# Hemolectin, isoform A (Hml) in Drosophila melanogaster [Q9VU94]

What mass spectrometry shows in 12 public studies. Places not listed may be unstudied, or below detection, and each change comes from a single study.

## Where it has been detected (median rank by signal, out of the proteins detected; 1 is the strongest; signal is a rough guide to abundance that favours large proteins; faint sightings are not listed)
prepupa — #850 of 6900 (1 study)
larva — #840 of 5100 (2 studies, 830 to 840)
head — #1900 of 5300 (3 studies, 850 to 2200)
whole body — #1900 of 4900 (2 studies, 1600 to 2100)

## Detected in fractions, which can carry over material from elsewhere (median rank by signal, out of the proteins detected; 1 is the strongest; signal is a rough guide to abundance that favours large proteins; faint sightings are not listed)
Kc167 cells, nucleus — #620 of 3600 (1 study)

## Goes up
RpS3 heterozygous mutant vs wild type, in wing imaginal discs of third-instar larvae of Drosophila melanogaster: 1.7-fold (n=3)

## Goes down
Lsp2 RNAi vs lacZ RNAi control, in adult female Drosophila melanogaster at day 4: 1.6-fold (n=6)
P. entomophila infection (6 h) vs uninfected, in dissected guts of adult male Drosophila melanogaster: 1.8-fold (n=5)
P. entomophila infection (16 h) vs uninfected, in dissected guts of adult male Drosophila melanogaster: 1.6-fold (n=5)
P. entomophila infection (16 h) vs uninfected, in dissected guts of adult female Drosophila melanogaster: 1.7-fold (n=5)
heterozygous dilp1 mutation vs mtDNA mutator alone, in whole third instar Drosophila melanogaster larvae: 3.4-fold (n=4)

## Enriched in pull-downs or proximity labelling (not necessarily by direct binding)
anti-BRP immunoprecipitation vs IgG control, in immunoprecipitates from synaptosome preparations of adult Drosophila melanogaster heads: 20-fold (n=4)
ER BirA*G3-ER vs lacZ control without TurboID, in biotinylated proteins pulled down from larval hemolymph of Drosophila melanogaster expressing a biotin ligase in the fat body: 2.5-fold (n=3)
Golgi Mgat2-TurboID vs lacZ control without TurboID, in biotinylated proteins pulled down from larval hemolymph of Drosophila melanogaster expressing a biotin ligase in the fat body: 6.4-fold (n=3)
FLAG-dIntS13 wild-type pull-down vs naive cells pull-down, in anti-FLAG pull-downs from nuclear extracts of Drosophila S2 cells: quantified only in dIntS13 wild type (n=3)